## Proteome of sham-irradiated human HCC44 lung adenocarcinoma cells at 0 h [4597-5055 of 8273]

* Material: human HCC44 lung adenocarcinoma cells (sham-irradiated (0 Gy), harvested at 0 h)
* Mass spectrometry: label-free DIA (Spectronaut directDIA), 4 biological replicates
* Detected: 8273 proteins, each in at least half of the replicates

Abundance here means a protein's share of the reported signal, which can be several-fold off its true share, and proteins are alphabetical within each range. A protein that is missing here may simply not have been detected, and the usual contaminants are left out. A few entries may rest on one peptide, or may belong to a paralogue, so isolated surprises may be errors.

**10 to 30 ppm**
gene	accession	protein_name
A0A2R8Y7U2	A0A2R8Y7U2	COMM domain-containing protein
AASS	Q9UDR5	Alpha-aminoadipic semialdehyde synthase, mitochondrial
ABCD4	O14678	Lysosomal cobalamin transporter ABCD4
ABLIM1	O14639	Actin-binding LIM protein 1
ACAP2	Q15057	Arf-GAP with coiled-coil, ANK repeat and PH domain-containing protein 2
ACYP1	P07311	Acylphosphatase-1
ADCY3	O60266	Adenylate cyclase type 3
AFG2A	Q8NB90	ATPase family gene 2 protein homolog A
AGO2	Q9UKV8	Protein argonaute-2
AHCTF1	Q8WYP5	Protein ELYS
AKAP13	Q12802	A-kinase anchor protein 13
AKAP17A	Q02040	A-kinase anchor protein 17A
ALG14	Q96F25	UDP-N-acetylglucosamine transferase subunit ALG14
ALKBH1	Q13686	Nucleic acid dioxygenase ALKBH1
ALKBH5	Q6P6C2	RNA demethylase ALKBH5
ANAPC1	Q9H1A4	Anaphase-promoting complex subunit 1
ANAPC2	Q9UJX6	Anaphase-promoting complex subunit 2
ANAPC4	Q9UJX5	Anaphase-promoting complex subunit 4
ANKRD26	Q9UPS8	Ankyrin repeat domain-containing protein 26
ANKRD27	Q96NW4	Ankyrin repeat domain-containing protein 27
ANKZF1	Q9H8Y5	tRNA endonuclease ANKZF1
APOL5	Q9BWW9	Apolipoprotein L5
ARFIP2	P53365	Arfaptin-2
ARG1	P05089	Arginase-1
ARHGAP26	Q9UNA1	Rho GTPase-activating protein 26
ARHGEF18	Q6ZSZ5	Rho guanine nucleotide exchange factor 18
ARMH3	Q5T2E6	Armadillo-like helical domain-containing protein 3
ARSA	P15289	Arylsulfatase A
ASDURF	L0R819	ASNSD1 upstream open reading frame protein
ATF6	P18850	Cyclic AMP-dependent transcription factor ATF-6 alpha
ATG16L1	Q676U5	Autophagy-related protein 16-1
ATP11A	E9PEJ6	Phospholipid-transporting ATPase
ATP6V1F	Q16864	V-type proton ATPase subunit F
ATXN10	Q9UBB4	Ataxin-10
B4GALT3	O60512	Beta-1,4-galactosyltransferase 3
B9D2	Q9BPU9	B9 domain-containing protein 2
BET1L	Q9NYM9	BET1-like protein
BICD1	Q96G01	Protein bicaudal D homolog 1
BLOC1S2	Q6QNY1	Biogenesis of lysosome-related organelles complex 1 subunit 2
BORCS5	Q969J3	BLOC-1-related complex subunit 5
BPHL	Q86WA6	Serine hydrolase BPHL
BPTF	Q12830	Nucleosome-remodeling factor subunit BPTF
BRAT1	Q6PJG6	Integrator complex assembly factor BRAT1
BRCC3	P46736	Lys-63-specific deubiquitinase BRCC36
BRD3	Q15059	Bromodomain-containing protein 3
BRMS1L	Q5PSV4	Breast cancer metastasis-suppressor 1-like protein
BRWD1	Q9NSI6	Bromodomain and WD repeat-containing protein 1
BUD13	Q9BRD0	BUD13 homolog
C11orf68	Q9H3H3	UPF0696 protein C11orf68
C14orf119	Q9NWQ9	Uncharacterized protein C14orf119
C15orf39	Q6ZRI6	Uncharacterized protein C15orf39
C1orf159	Q96HA4	Uncharacterized protein C1orf159
C1QTNF6	Q9BXI9	Complement C1q tumor necrosis factor-related protein 6
C6orf120	Q7Z4R8	UPF0669 protein C6orf120
CALHM2	Q9HA72	Calcium homeostasis modulator protein 2
CARMIL1	A0A8V8TRE2	Capping protein regulator and myosin 1 linker 1
CARNMT1	Q8N4J0	Carnosine N-methyltransferase
CASP3	P42574	Caspase-3
CASP7	P55210	Caspase-7
CBL	P22681	E3 ubiquitin-protein ligase CBL
CBR3	O75828	Carbonyl reductase [NADPH] 3
CC2D1B	Q5T0F9	Coiled-coil and C2 domain-containing protein 1B
CCNA2	P20248	Cyclin-A2
CCPG1	Q9ULG6	Cell cycle progression protein 1
CD274	Q9NZQ7	Programmed cell death 1 ligand 1
CD276	Q5ZPR3	CD276 antigen
CDC42SE1	Q9NRR8	CDC42 small effector protein 1
CDCA3	Q99618	Cell division cycle-associated protein 3
CEP41	Q9BYV8	Centrosomal protein of 41 kDa
CEP43	O95684	Centrosomal protein 43
CERS5	Q8N5B7	Ceramide synthase 5
CFAP298	P57076	Cilia- and flagella-associated protein 298
CHCHD10	Q8WYQ3	Coiled-coil-helix-coiled-coil-helix domain-containing protein 10, mitochondrial
CHD1	O14646	Chromodomain-helicase-DNA-binding protein 1
CHD7	Q9P2D1	Chromodomain-helicase-DNA-binding protein 7
CHPF	Q8IZ52	Chondroitin sulfate synthase 2
CHPT1	Q8WUD6	Cholinephosphotransferase 1
CKAP2	Q8WWK9	Cytoskeleton-associated protein 2
CLCN3	P51790	H(+)/Cl(-) exchange transporter 3
CLIP1	P30622	CAP-Gly domain-containing linker protein 1
CLTCL1	P53675	Clathrin heavy chain 2
CMBL	Q96DG6	Carboxymethylenebutenolidase homolog
CMTM4	Q8IZR5	CKLF-like MARVEL transmembrane domain-containing protein 4
CNOT8	Q9UFF9	CCR4-NOT transcription complex subunit 8
COASY	Q13057	Bifunctional coenzyme A synthase
COIL	P38432	Coilin
COL18A1	P39060	Collagen alpha-1(XVIII) chain
COL1A1	P02452	Collagen alpha-1(I) chain
COL1A2	P08123	Collagen alpha-2(I) chain
COMMD8	Q9NX08	COMM domain-containing protein 8
COMMD9	Q9P000	COMM domain-containing protein 9
COMP	P49747	Cartilage oligomeric matrix protein
COQ8B	Q96D53	Atypical kinase COQ8B, mitochondrial
CPEB4	Q17RY0	Cytoplasmic polyadenylation element-binding protein 4
CPT1B	Q92523	Carnitine O-palmitoyltransferase 1, muscle isoform
CROT	Q9UKG9	Peroxisomal carnitine O-octanoyltransferase
CSNK1E	P49674	Casein kinase I isoform epsilon
CSNK1G3	Q9Y6M4	Casein kinase I isoform gamma-3
CUL4A	Q13619	Cullin-4A
DAB2	P98082	Disabled homolog 2
DCAF7	P61962	DDB1- and CUL4-associated factor 7
DDX51	Q8N8A6	ATP-dependent RNA helicase DDX51
DERA	Q9Y315	Deoxyribose-phosphate aldolase
DHX38	Q92620	Pre-mRNA-splicing factor ATP-dependent RNA helicase PRP16
DIAPH3	Q9NSV4	Protein diaphanous homolog 3
DLG4	P78352	Disks large homolog 4
DNPEP	Q9ULA0	Aspartyl aminopeptidase
DOCK10	Q96BY6	Dedicator of cytokinesis protein 10
DPH2	Q9BQC3	2-(3-amino-3-carboxypropyl)histidine synthase subunit 2
DPP9	Q86TI2	Dipeptidyl peptidase 9
DRAM2	Q6UX65	DNA damage-regulated autophagy modulator protein 2
DXO	O77932	Decapping and exoribonuclease protein
E5RI56	E5RI56	S-phase kinase-associated protein 1
EEF1AKMT4	P0DPD7	EEF1A lysine methyltransferase 4
EHMT2	Q96KQ7	Histone-lysine N-methyltransferase EHMT2
ELF2	Q15723	ETS-related transcription factor Elf-2
ELL	P55199	RNA polymerase II elongation factor ELL
ELOF1	K7EMV4	Transcription elongation factor 1 homolog
ENGASE	Q8NFI3	Cytosolic endo-beta-N-acetylglucosaminidase
EPCAM	P16422	Epithelial cell adhesion molecule
ERC1	Q8IUD2	ELKS/Rab6-interacting/CAST family member 1
ESS2	Q96DF8	Splicing factor ESS-2 homolog
ETS1	P14921	Protein C-ets-1
EVA1A	Q9H8M9	Protein eva-1 homolog A
EXOC6B	Q9Y2D4	Exocyst complex component 6B
EXOSC3	Q9NQT5	Exosome complex component RRP40
EZH2	Q15910	Histone-lysine N-methyltransferase EZH2
FAHD2A	Q96GK7	Oxaloacetate tautomerase FAHD2A, mitochondrial
FAM234A	Q9H0X4	Protein FAM234A
FAM8A1	Q9UBU6	Protein FAM8A1
FANCD2	Q9BXW9	Fanconi anemia group D2 protein
FBXL12	Q9NXK8	F-box/LRR-repeat protein 12
FHAD1	B1AJZ9	Forkhead-associated domain-containing protein 1
FILIP1	Q7Z7B0	Filamin-A-interacting protein 1
FIS1	Q9Y3D6	Mitochondrial fission 1 protein
FOCAD	Q5VW36	Focadhesin
FOXA1	P55317	Hepatocyte nuclear factor 3-alpha
GALNS	P34059	N-acetylgalactosamine-6-sulfatase
GCC1	Q96CN9	GRIP and coiled-coil domain-containing protein 1
GDPD3	Q7L5L3	Lysophospholipase D GDPD3
GGA1	Q9UJY5	ADP-ribosylation factor-binding protein GGA1
GGT7	Q9UJ14	Glutathione hydrolase 7
GLE1	Q53GS7	mRNA export factor GLE1
GMNN	O75496	Geminin
GNL1	P36915	Guanine nucleotide-binding protein-like 1
GOLGA1	Q92805	Golgin subfamily A member 1
GOPC	Q9HD26	Golgi-associated PDZ and coiled-coil motif-containing protein
GPR68	Q15743	G-protein coupled receptor 68
GSDMD	P57764	Gasdermin-D
GSPT2	Q8IYD1	Eukaryotic peptide chain release factor GTP-binding subunit ERF3B
GSR	P00390	Glutathione reductase, mitochondrial
GTF2H3	Q13889	General transcription factor IIH subunit 3
GULP1	Q9UBP9	PTB domain-containing engulfment adapter protein 1
H3C15	Q71DI3	Histone H3.2
HAGH	Q16775	Hydroxyacylglutathione hydrolase, mitochondrial
HAUS6	Q7Z4H7	HAUS augmin-like complex subunit 6
HDHD3	Q9BSH5	Haloacid dehalogenase-like hydrolase domain-containing protein 3
HEBP2	Q9Y5Z4	Heme-binding protein 2
HERC4	Q5GLZ8	Probable E3 ubiquitin-protein ligase HERC4
HMBS	P08397	Porphobilinogen deaminase
HMG20A	Q9NP66	High mobility group protein 20A
HOOK3	Q86VS8	Protein Hook homolog 3
HPS6	Q86YV9	BLOC-2 complex member HPS6
HSD17B7	P56937	3-keto-steroid reductase/17-beta-hydroxysteroid dehydrogenase 7
HSPG2	P98160	Basement membrane-specific heparan sulfate proteoglycan core protein
IAH1	Q2TAA2	Isoamyl acetate-hydrolyzing esterase 1 homolog
ID1	P41134	DNA-binding protein inhibitor ID-1
IFNGR1	P15260	Interferon gamma receptor 1
IL13RA1	P78552	Interleukin-13 receptor subunit alpha-1
INCENP	Q9NQS7	Inner centromere protein
INIP	Q9NRY2	SOSS complex subunit C
INTS14	Q96SY0	Integrator complex subunit 14
INTS9	Q9NV88	Integrator complex subunit 9
IREB2	P48200	Iron-responsive element-binding protein 2
ISOC1	Q96CN7	Isochorismatase domain-containing protein 1
JMJD1C	Q15652	Probable JmjC domain-containing histone demethylation protein 2C
KATNB1	Q9BVA0	Katanin p80 WD40 repeat-containing subunit B1
KCNN3	Q9UGI6	Small conductance calcium-activated potassium channel protein 3
KIF14	Q15058	Kinesin-like protein KIF14
KNSTRN	Q9Y448	Small kinetochore-associated protein
KRAS	P01116	GTPase KRas
L1CAM	P32004	Neural cell adhesion molecule L1
L1RE1	Q9UN81	LINE-1 retrotransposable element ORF1 protein
LENG8	Q96PV6	Leukocyte receptor cluster member 8
LEO1	Q8WVC0	RNA polymerase-associated protein LEO1
LEPROT	A0A3B3ISI6	Leptin receptor overlapping transcript
LIMD2	Q9BT23	LIM domain-containing protein 2
LPCAT2	Q7L5N7	Lysophosphatidylcholine acyltransferase 2
LRCH3	Q96II8	DISP complex protein LRCH3
LRP5	O75197	Low-density lipoprotein receptor-related protein 5
LRRC7	Q96NW7	Leucine-rich repeat-containing protein 7
LSM1	O15116	U6 snRNA-associated Sm-like protein LSm1
MAEA	Q7L5Y9	E3 ubiquitin-protein transferase MAEA
MAU2	Q9Y6X3	MAU2 chromatid cohesion factor homolog
MEAF6	Q9HAF1	Chromatin modification-related protein MEAF6
MED29	Q9NX70	Mediator of RNA polymerase II transcription subunit 29
MFSD8	Q8NHS3	Major facilitator superfamily domain-containing protein 8
MGRN1	O60291	E3 ubiquitin-protein ligase MGRN1
MICU2	Q8IYU8	Calcium uptake protein 2, mitochondrial
MID1	O15344	E3 ubiquitin-protein ligase Midline-1
MME	P08473	Neprilysin
MMS19	Q96T76	MMS19 nucleotide excision repair protein homolog
MOB3A	Q96BX8	MOB kinase activator 3A
MPV17	P39210	Mitochondrial inner membrane protein Mpv17
MRPL42	Q9Y6G3	Large ribosomal subunit protein mL42
MT1E	P04732	Metallothionein-1E
MTFR1	Q15390	Mitochondrial fission regulator 1
MTFR2	Q6P444	Mitochondrial fission regulator 2
MTNAP1	Q9BSJ5	Mitochondrial nucleoid-associated protein 1
MTRF1L	Q9UGC7	Peptide chain release factor 1-like, mitochondrial
MTX3	Q5HYI7	Metaxin-3
MVD	H3BP35	Mevalonate diphosphate decarboxylase
MYO19	Q96H55	Unconventional myosin-XIX
MYO9B	Q13459	Unconventional myosin-IXb
MYPN	Q86TC9	Myopalladin
MZT2B	Q6NZ67	Mitotic-spindle organizing protein 2B
NAA16	Q6N069	N-alpha-acetyltransferase 16, NatA auxiliary subunit
NABP1	Q96AH0	SOSS complex subunit B2
NAGLU	P54802	Alpha-N-acetylglucosaminidase
NDRG3	Q5TH30	NDRG family member 3
NECAP1	Q8NC96	Adaptin ear-binding coat-associated protein 1
NECTIN1	Q15223	Nectin-1
NEDD4	P46934	E3 ubiquitin-protein ligase NEDD4
NELFA	Q9H3P2	Negative elongation factor A
NFYB	P25208	Nuclear transcription factor Y subunit beta
NIPSNAP3A	Q9UFN0	Protein NipSnap homolog 3A
NKAP	Q8N5F7	NF-kappa-B-activating protein
NMRAL1	Q9HBL8	NmrA-like family domain-containing protein 1
NNT	Q13423	NAD(P) transhydrogenase, mitochondrial
NOC4L	Q9BVI4	Nucleolar complex protein 4 homolog
NOMO1	Q15155	BOS complex subunit NOMO1
NOTCH1	P46531	Neurogenic locus notch homolog protein 1
NPEPL1	Q8NDH3	Probable aminopeptidase NPEPL1
NR2F1	P10589	COUP transcription factor 1
NR2F2	P24468	COUP transcription factor 2
NRBF2	Q96F24	Nuclear receptor-binding factor 2
NSMCE3	Q96MG7	Non-structural maintenance of chromosomes element 3 homolog
NSUN6	Q8TEA1	tRNA (cytosine(72)-C(5))-methyltransferase NSUN6
NUDT16	Q96DE0	U8 snoRNA-decapping enzyme
NUDT9	Q9BW91	ADP-ribose pyrophosphatase, mitochondrial
NVL	O15381	Nuclear valosin-containing protein-like
ORAI1	Q96D31	Calcium release-activated calcium channel protein 1
OSBPL9	Q96SU4	Oxysterol-binding protein-related protein 9
OSMR	Q99650	Oncostatin-M-specific receptor subunit beta
OTUD4	Q01804	OTU domain-containing protein 4
PALS1	Q8N3R9	Protein PALS1
PAM	P19021	Peptidyl-glycine alpha-amidating monooxygenase
PARD6B	Q9BYG5	Partitioning defective 6 homolog beta
PARP4	Q9UKK3	Protein mono-ADP-ribosyltransferase PARP4
PCBD2	Q9H0N5	Pterin-4-alpha-carbinolamine dehydratase 2
PDCL	Q13371	Phosducin-like protein
PDK1	Q15118	[Pyruvate dehydrogenase (acetyl-transferring)] kinase isozyme 1, mitochondrial
PDK2	Q15119	[Pyruvate dehydrogenase (acetyl-transferring)] kinase isozyme 2, mitochondrial
PET117	Q6UWS5	Protein PET117 homolog, mitochondrial
PEX1	O43933	Peroxisomal ATPase PEX1
PHYH	O14832	Phytanoyl-CoA dioxygenase, peroxisomal
PIGBOS1	A0A0B4J2F0	Protein PIGBOS1
PIP4P1	Q86T03	Type 1 phosphatidylinositol 4,5-bisphosphate 4-phosphatase
PLCD3	Q8N3E9	1-phosphatidylinositol 4,5-bisphosphate phosphodiesterase delta-3
PLXNB1	O43157	Plexin-B1
PML	P29590	Protein PML
POLR2G	P62487	DNA-directed RNA polymerase II subunit RPB7
POTEI	P0CG38	POTE ankyrin domain family member I
PPM1A	P35813	Protein phosphatase 1A
PPME1	Q9Y570	Protein phosphatase methylesterase 1
PPP1R13L	Q8WUF5	RelA-associated inhibitor
PPP2R2A	P63151	Serine/threonine-protein phosphatase 2A 55 kDa regulatory subunit B alpha isoform
PPP2R5D	Q14738	Serine/threonine-protein phosphatase 2A 56 kDa regulatory subunit delta isoform
PPP2R5E	Q16537	Serine/threonine-protein phosphatase 2A 56 kDa regulatory subunit epsilon isoform
PPP3R1	P63098	Calcineurin subunit B type 1
PRDM10	Q9NQV6	PR domain zinc finger protein 10
PRKCA	P17252	Protein kinase C alpha type
PRKCD	Q05655	Protein kinase C delta type
PRMT3	O60678	Protein arginine N-methyltransferase 3
PRPF18	Q99633	Pre-mRNA-splicing factor 18
PRPS1	P60891	Ribose-phosphate pyrophosphokinase 1
PRTFDC1	Q9NRG1	Phosphoribosyltransferase domain-containing protein 1
PSME3IP1	Q9GZU8	PSME3-interacting protein
PTCD2	Q8WV60	Pentatricopeptide repeat-containing protein 2, mitochondrial
PTK2	Q05397	Focal adhesion kinase 1
PTRHD1	Q6GMV3	Putative peptidyl-tRNA hydrolase PTRHD1
PTX3	P26022	Pentraxin-related protein PTX3
PUM2	Q8TB72	Pumilio homolog 2
PXN	A0A1B0GTU4	Paxillin
PYGO2	Q9BRQ0	Pygopus homolog 2
QNG1	Q5T6V5	Queuosine 5'-phosphate N-glycosylase/hydrolase
QTRT2	Q9H974	Queuine tRNA-ribosyltransferase accessory subunit 2
RAB24	Q969Q5	Ras-related protein Rab-24
RAB3B	P20337	Ras-related protein Rab-3B
RAB4B	P61018	Ras-related protein Rab-4B
RAD51AP1	Q96B01	RAD51-associated protein 1
RAPH1	Q70E73	Ras-associated and pleckstrin homology domains-containing protein 1
RBBP9	O75884	Serine hydrolase RBBP9
RBL1	P28749	Retinoblastoma-like protein 1
RBM47	A0AV96	RNA-binding protein 47
RBM5	P52756	RNA-binding protein 5
RBM6	P78332	RNA-binding protein 6
RCN3	Q96D15	Reticulocalbin-3
RERE	Q9P2R6	Arginine-glutamic acid dipeptide repeats protein
RETREG2	Q8NC44	Reticulophagy regulator 2
RFX1	P22670	MHC class II regulatory factor RFX1
RHBDD1	Q8TEB9	Rhomboid-related protein 4
RHOC	P08134	Rho-related GTP-binding protein RhoC
RIDA	P52758	2-iminobutanoate/2-iminopropanoate deaminase
RINT1	Q6NUQ1	RAD50-interacting protein 1
RNASEH2B	Q5TBB1	Ribonuclease H2 subunit B
RNF11	Q9Y3C5	RING finger protein 11
RNF114	Q9Y508	E3 ubiquitin-protein ligase RNF114
RNF121	Q9H920	E3 ubiquitin ligase RNF121
RNF167	Q9H6Y7	E3 ubiquitin-protein ligase RNF167
RNPEPL1	Q9HAU8	Aminopeptidase RNPEPL1
RPS26	P62854	Small ribosomal subunit protein eS26
RPS6KA1	Q15418	Ribosomal protein S6 kinase alpha-1
RSRC2	Q7L4I2	Arginine/serine-rich coiled-coil protein 2
RUNX1	Q01196	Runt-related transcription factor 1
RUNX2	A0A0D9SEN7	Runt-related transcription factor
SAMD9L	Q8IVG5	Sterile alpha motif domain-containing protein 9-like
SAP30	O75446	Histone deacetylase complex subunit SAP30
SAP30BP	Q9UHR5	SAP30-binding protein
SAR1A	Q9NR31	Small COPII coat GTPase SAR1A
SATB2	Q9UPW6	DNA-binding protein SATB2
SCAF1	Q9H7N4	Splicing factor, arginine/serine-rich 19
SCAF11	Q99590	Protein SCAF11
SCAP	Q12770	Sterol regulatory element-binding protein cleavage-activating protein
SDE2	Q6IQ49	Splicing regulator SDE2
SDR16C5	Q8N3Y7	Epidermal retinol dehydrogenase 2
SERPINE2	P07093	Glia-derived nexin
SETD7	Q8WTS6	Histone-lysine N-methyltransferase SETD7
SETDB1	Q15047	Histone-lysine N-methyltransferase SETDB1
SEZ6L2	Q6UXD5	Seizure 6-like protein 2
SFSWAP	Q12872	Splicing factor, suppressor of white-apricot homolog
SH2D4A	Q9H788	SH2 domain-containing protein 4A
SHB	Q15464	SH2 domain-containing adapter protein B
SHCBP1	Q8NEM2	SHC SH2 domain-binding protein 1
SIN3B	O75182	Paired amphipathic helix protein Sin3b
SLC18B1	Q6NT16	MFS-type transporter SLC18B1
SLC25A25	Q6KCM7	Mitochondrial adenyl nucleotide antiporter SLC25A25
SLC25A33	Q9BSK2	Solute carrier family 25 member 33
SLC26A6	Q9BXS9	Solute carrier family 26 member 6
SLC30A5	Q8TAD4	Proton-coupled zinc antiporter SLC30A5
SLC35B4	Q969S0	Nucleotide sugar transporter SLC35B4
SLC44A2	Q8IWA5	Choline transporter-like protein 2
SLC46A3	Q7Z3Q1	Lysosomal proton-coupled steroid conjugate and bile acid symporter SLC46A3
SLC49A4	Q96SL1	Solute carrier family 49 member 4
SMAD2	Q15796	Mothers against decapentaplegic homolog 2
SMAP1	Q8IYB5	Stromal membrane-associated protein 1
SMARCA4	P51532	SWI/SNF-related matrix-associated actin-dependent regulator of chromatin subfamily A member 4
SMARCAL1	Q9NZC9	SWI/SNF-related matrix-associated actin-dependent regulator of chromatin subfamily A-like protein 1
SMG8	Q8ND04	Nonsense-mediated mRNA decay factor SMG8
SMOC1	Q9H4F8	SPARC-related modular calcium-binding protein 1
SNRPF	P62306	Small nuclear ribonucleoprotein F
SNTB1	Q13884	Beta-1-syntrophin
SNX19	Q92543	Sorting nexin-19
SNX4	O95219	Sorting nexin-4
SORT1	Q99523	Sortilin
SPC25	Q9HBM1	Kinetochore protein Spc25
SPPL2B	Q8TCT7	Signal peptide peptidase-like 2B
SPRY4	Q9C004	Protein sprouty homolog 4
SRGAP1	Q7Z6B7	SLIT-ROBO Rho GTPase-activating protein 1
SRGN	P10124	Serglycin
SRSF10	O75494	Serine/arginine-rich splicing factor 10
SSU72	Q9NP77	RNA polymerase II subunit A C-terminal domain phosphatase SSU72
STAG1	Q8WVM7	Cohesin subunit SA-1
STBD1	O95210	Starch-binding domain-containing protein 1
STC2	O76061	Stanniocalcin-2
STEAP1	Q9UHE8	STEAP1 protein
STIL	Q15468	SCL-interrupting locus protein
STK4	Q13043	Serine/threonine-protein kinase 4
STRIP1	Q5VSL9	Striatin-interacting protein 1
STX2	P32856	Syntaxin-2
STXBP5	Q5T5C0	Syntaxin-binding protein 5
SUB1	P53999	Activated RNA polymerase II transcriptional coactivator p15
SUN1	O94901	SUN domain-containing protein 1
SUPT6H	Q7KZ85	Transcription elongation factor SPT6
SURF2	Q15527	Surfeit locus protein 2
SYNE2	Q8WXH0	Nesprin-2
SZRD1	Q7Z422	SUZ RNA-binding domain-containing
TAB1	Q15750	TGF-beta-activated kinase 1 and MAP3K7-binding protein 1
TAF4	O00268	Transcription initiation factor TFIID subunit 4
TAF5	Q15542	Transcription initiation factor TFIID subunit 5
TAF5L	O75529	TAF5-like RNA polymerase II p300/CBP-associated factor-associated factor 65 kDa subunit 5L
TBK1	Q9UHD2	Serine/threonine-protein kinase TBK1
TBP	P20226	TATA-box-binding protein
TCAF1	Q9Y4C2	TRPM8 channel-associated factor 1
TDP2	O95551	Tyrosyl-DNA phosphodiesterase 2
TDRD1	Q9BXT4	Tudor domain-containing protein 1
TDRKH	Q9Y2W6	Tudor and KH domain-containing protein
TFAP4	Q01664	Transcription factor AP-4
TFCP2	Q12800	Alpha-globin transcription factor CP2
TK1	P04183	Thymidine kinase, cytosolic
TLE1	Q04724	Transducin-like enhancer protein 1
TLE5	Q08117	TLE family member 5
TM4SF1	P30408	Transmembrane 4 L6 family member 1
TMEM161B	Q8NDZ6	Transmembrane protein 161B
TMEM17	Q86X19	Transmembrane protein 17
TMEM179B	Q7Z7N9	Transmembrane protein 179B
TMEM237	Q96Q45	Transmembrane protein 237
TMEM39B	Q9GZU3	Transmembrane protein 39B
TMEM51	Q9NW97	Transmembrane protein 51
TMPPE	Q6ZT21	Transmembrane protein with metallophosphoesterase domain
TNFRSF6B	O95407	Tumor necrosis factor receptor superfamily member 6B
TNRC6B	Q9UPQ9	Trinucleotide repeat-containing gene 6B protein
TP53I3	Q53FA7	Quinone oxidoreductase PIG3
TPMT	P51580	Thiopurine S-methyltransferase
TPP2	P29144	Tripeptidyl-peptidase 2
TRADD	Q15628	Tumor necrosis factor receptor type 1-associated DEATH domain protein
TRAPPC11	Q7Z392	Trafficking protein particle complex subunit 11
TRAPPC2L	Q9UL33	Trafficking protein particle complex subunit 2-like protein
TREX1	Q9NSU2	Three-prime repair exonuclease 1
TRIM26	Q12899	Tripartite motif-containing protein 26
TRIM32	Q13049	E3 ubiquitin-protein ligase TRIM32
TRIM56	Q9BRZ2	E3 ubiquitin-protein ligase TRIM56
TSC2	P49815	Tuberin
TSGA10	A0A669KBL0	Testis specific 10
TSR3	Q9UJK0	18S rRNA aminocarboxypropyltransferase
TTC9C	Q8N5M4	Tetratricopeptide repeat protein 9C
TTYH3	Q9C0H2	Protein tweety homolog 3
TUBB8	Q3ZCM7	Tubulin beta-8 chain
TUBGCP4	Q9UGJ1	Gamma-tubulin complex component 4
TUT1	Q9H6E5	Speckle targeted PIP5K1A-regulated poly(A) polymerase
TXNIP	Q9H3M7	Thioredoxin-interacting protein
UBE2A	A0A8Q3SIL6	Ubiquitin conjugating enzyme E2 A
UBE2C	O00762	Ubiquitin-conjugating enzyme E2 C
UBE2D1/UBE2D4	P51668	Ubiquitin-conjugating enzyme E2 D1
UBE2O	Q9C0C9	(E3-independent) E2 ubiquitin-conjugating enzyme
UBE4A	Q14139	Ubiquitin conjugation factor E4 A
UBQLN4	Q9NRR5	Ubiquilin-4
UGCG	Q16739	Ceramide glucosyltransferase
UIMC1	Q96RL1	BRCA1-A complex subunit RAP80
ULBP3	Q9BZM4	UL16-binding protein 3
UQCC4	Q4G0I0	Ubiquinol-cytochrome c reductase complex assembly factor 4
URB2	Q14146	Unhealthy ribosome biogenesis protein 2 homolog
USF2	Q15853	Upstream stimulatory factor 2
USP19	O94966	Ubiquitin carboxyl-terminal hydrolase 19
UVRAG	Q9P2Y5	UV radiation resistance-associated gene protein
VANGL1	Q8TAA9	Vang-like protein 1
VARS2	A0A0G2JL52	valine--tRNA ligase
VASN	Q6EMK4	Vasorin
VEZT	Q9HBM0	Vezatin
VPS28	Q9UK41	Vacuolar protein sorting-associated protein 28 homolog
WDR12	Q9GZL7	Ribosome biogenesis protein WDR12
WDR26	A0A499FIZ0	WD repeat domain 26
WIPF1	O43516	WAS/WASL-interacting protein family member 1
WRNIP1	Q96S55	ATPase WRNIP1
WWP2	O00308	NEDD4-like E3 ubiquitin-protein ligase WWP2
XPNPEP1	Q9NQW7	Xaa-Pro aminopeptidase 1
XPR1	Q9UBH6	Solute carrier family 53 member 1
YEATS2	Q9ULM3	YEATS domain-containing protein 2
YPEL5	P62699	Protein yippee-like 5
ZBTB7A	O95365	Zinc finger and BTB domain-containing protein 7A
ZFC3H1	O60293	Zinc finger C3H1 domain-containing protein
ZHX3	Q9H4I2	Zinc fingers and homeoboxes protein 3
ZNF148	Q9UQR1	Zinc finger protein 148
ZNF281	Q9Y2X9	Zinc finger protein 281
ZNF330	Q9Y3S2	Zinc finger protein 330
ZNF428	Q96B54	Zinc finger protein 428
ZNF654	Q8IZM8	Zinc finger protein 654
ZNF8	P17098	Zinc finger protein 8
ZNHIT2	Q9UHR6	Zinc finger HIT domain-containing protein 2